Uridine diphosphate glucose pyrophosphatase NUDT22 (NUDT22), Homo sapiens

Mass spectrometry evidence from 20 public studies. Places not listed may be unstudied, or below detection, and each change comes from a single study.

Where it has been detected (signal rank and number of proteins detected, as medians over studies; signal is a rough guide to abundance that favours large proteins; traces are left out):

* HL-60 cells [no. 3200 of 5900 (1 study)]
* IMR-90 cells [no. 5100 of 8800 (1 study)]
* H460 cells [no. 4600 of 6500 (1 study)]
* K562 cells [no. 5100 of 7700 (2 studies, 4700 to 5500)]
* SNU-C5 cells [no. 5300 of 8000 (1 study)]
* SNU-C5 cells (Homo sapiens with Escherichia coli) [no. 5700 of 9100 (1 study)]
* lymphoma cell lines [no. 5800 of 9100 (1 study)]
* prostate cancer cells [no. 6600 of 9600 (1 study)]
* MDA-MB-468 cells [no. 7300 of 11000 (1 study)]

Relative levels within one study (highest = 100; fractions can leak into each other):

* HCC1937 cells 100, MDA-MB-231 cells 94, BT-549 cells 86, MDA-MB-468 cells 74, down to HCC2157 cells 56

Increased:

* human JMSU1 bladder cancer cells | erdafitinib-resistant vs parental | quantified only in resistant (n=3)
* human MCF-7 breast cancer cells FACS-sorted from 3D spheroids | co-culture with neural progenitor cells vs spheroids alone | 1.5x (n=4)
* human OE33 oesophageal adenocarcinoma cells | radioresistant OE33R vs parental radiosensitive OE33P | 1.5x (n=4)
* human PC3 prostate cancer cells vs human RWPE-1 benign prostate epithelial cells | PC3 prostate cancer cells vs benign RWPE-1 cells, both in MEM | 1.6x (n=3)
* human SKBR3 cells | 10-fold excess cysteine vs complete medium (24 h) | 2.1x (n=3)
* human UM-Chor1 chordoma cells expressing Cas9 | TBXT-inhibiting DARPin D4 vs control DARPin E3_5, both with non-targeting sgRNA | 2.1x (n=3)

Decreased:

* human A549 lung epithelial cells | A. baumannii outer membrane vesicles (100 μg/ml, 3 h) vs PBS | 1.7x (n=5)
* human HCT-116 colon cancer cells | CB039 (24 h) vs DMSO | 4.3x (n=4)
* proliferative early-passage human IMR90 lung fibroblasts | DMAG-17 (3 days) vs untreated | quantified only in untreated (n=3)
* H9 human embryonic stem cells differentiating into induced neurons by NGN2 induction | day 1 vs day 0 of neuronal differentiation | 1.3x (n=2)
* H9 human embryonic stem cells differentiating into induced neurons by NGN2 induction | day 4 vs day 0 of neuronal differentiation | 1.7x (n=2)
* H9 human embryonic stem cells differentiating into induced neurons by NGN2 induction | day 6 vs day 0 of neuronal differentiation | 1.6x (n=2)
* H9 human embryonic stem cells differentiating into induced neurons by NGN2 induction | day 8 vs day 0 of neuronal differentiation | 1.6x (n=2); this study has 2 more such comparisons
* human PANC-1 pancreatic cancer cells | PRLX-93936 (500 nM, 10 h) vs DMSO | 1.9x (n=3)